## At5g65350, Histone H3-like 5 in Arabidopsis thaliana

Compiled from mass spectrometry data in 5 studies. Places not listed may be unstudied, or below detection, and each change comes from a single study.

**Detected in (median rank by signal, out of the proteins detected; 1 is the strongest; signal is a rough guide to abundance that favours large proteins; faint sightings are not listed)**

- seed | no. 100 of 7800 (1 study)

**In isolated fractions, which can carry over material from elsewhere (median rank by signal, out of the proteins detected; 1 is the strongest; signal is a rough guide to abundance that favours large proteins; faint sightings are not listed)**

- seed, polysomes | no. 320 of 5300 (1 study)
- seed, monosomes | no. 1000 of 6300 (1 study)

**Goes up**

- cold (5 °C, 7 days) at low light vs 20 °C at standard light, both with dexamethasone — leaves of hydroponically grown Arabidopsis thaliana plants carrying dexamethasone-inducible HvCKX2 (DEX:CKX) — 3.6-fold
- lon1-1 mutant vs wild type Col-0 — 8-day-old dark-grown seedlings of Arabidopsis thaliana — 1.8-fold (n=3)

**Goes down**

- Cvi-0 vs Col-0, imbibed seeds, monosomal fraction — seeds of Arabidopsis thaliana accession Cvi-0 vs seeds of Arabidopsis thaliana accession Col-0 — 5.5-fold (n=3)
- nitrogen starvation vs control with nitrogen — Arabidopsis thaliana Col-0 plants — quantified only in control (n=4)